Title: PE 40:2

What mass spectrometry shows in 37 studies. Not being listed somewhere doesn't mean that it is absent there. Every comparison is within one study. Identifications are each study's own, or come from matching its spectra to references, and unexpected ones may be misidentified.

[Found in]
  liver (Mus musculus)	7 studies
  kidney (Mus musculus)	3 studies
  sciatic nerve (Mus musculus)	3 studies
  Huh-7 Lok cells (Homo sapiens)	2 studies
  blood plasma (Homo sapiens)	2 studies
  brain (Mus musculus)	2 studies
  blood plasma (Mus musculus)	2 studies
  skeletal muscle (Mus musculus)	2 studies
  shoot (Arabidopsis thaliana)	1 study
  leaf (Arabidopsis thaliana)	1 study
  root (Arabidopsis thaliana)	1 study
  head (Drosophila melanogaster)	1 study
  MDA-MB-468 cells (Homo sapiens)	1 study
  white adipose tissue (Homo sapiens)	1 study
  Huh7 cells (Homo sapiens)	1 study
  blood serum (Homo sapiens)	1 study
  GSC 8-11 cells (Homo sapiens)	1 study
  pancreatic cyst fluid (Homo sapiens)	1 study
  skeletal muscle (Homo sapiens)	1 study
  muscle (Homo sapiens)	1 study
  BT-549 cells (Homo sapiens)	1 study
  prostate (Homo sapiens)	1 study
  22Rv1 cells (Homo sapiens)	1 study
  hepatocytes (Homo sapiens)	1 study
  umbilical cord blood plasma (Homo sapiens)	1 study
  cord blood plasma (Homo sapiens)	1 study
  brain organoids (Homo sapiens)	1 study
  HEK293T cells (Homo sapiens)	1 study
  frontal cortex (Homo sapiens)	1 study
  ear skin (Mus musculus)	1 study
  small intestine (Mus musculus)	1 study
  retina (Mus musculus)	1 study
  dorsal root ganglion (Mus musculus)	1 study
  macrophages (Mus musculus)	1 study
  epididymal adipose tissue (Mus musculus)	1 study
  cerebral cortex (Mus musculus)	1 study
  spinal cord (Mus musculus)	1 study
  distal colon (Rattus norvegicus)	1 study
  colon (Rattus norvegicus)	1 study
  intestinal neoplasm (Rattus norvegicus)	1 study

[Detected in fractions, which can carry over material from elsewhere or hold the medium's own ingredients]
  frontal cortex, extracellular vesicles (Homo sapiens)	1 study
  skeletal muscle, mitochondria (Mus musculus)	1 study

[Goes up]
  high-fat diet vs control diet, at 16 weeks [blood plasma of male C57BL/6 mice]: 4× (n=10)
  PTEN and TP53 knockout vs wild type, both 1 month old [human iPSC-derived brain organoids]: 2.1× (n=5)

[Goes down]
  Cre-positive (Myrf loss) vs Cre-negative, 6 weeks after tamoxifen [brain of Plp1-iCKO-Myrf mice]: 2.6× (n=3)
  Cre-positive (Myrf loss) vs Cre-negative, 12 weeks after tamoxifen [brain of Plp1-iCKO-Myrf mice]: 2.8× (n=5)
  Cre-positive (Myrf loss) vs Cre-negative, 18 weeks after tamoxifen [brain of Plp1-iCKO-Myrf mice]: 2.7× (n=6)
  Cre-positive (Myrf loss) vs Cre-negative, 24 weeks after tamoxifen [brain of Plp1-iCKO-Myrf mice]: 2.2× (n=4)
  heat stress (38 °C, 1 day) vs control (22 °C) [upper-ground parts of 17-day-old Arabidopsis thaliana Col-0 plants grown on agar plates]: 2.7× (n=3)
  Cre-positive (Myrf loss) vs Cre-negative, 12 weeks after tamoxifen [spinal cord of Plp1-iCKO-Myrf mice]: 8.5× (n=5)
  Cre-positive (Myrf loss) vs Cre-negative, 18 weeks after tamoxifen [spinal cord of Plp1-iCKO-Myrf mice]: 7.2× (n=8)
  Cre-positive (Myrf loss) vs Cre-negative, 24 weeks after tamoxifen [spinal cord of Plp1-iCKO-Myrf mice]: 5.4× (n=3)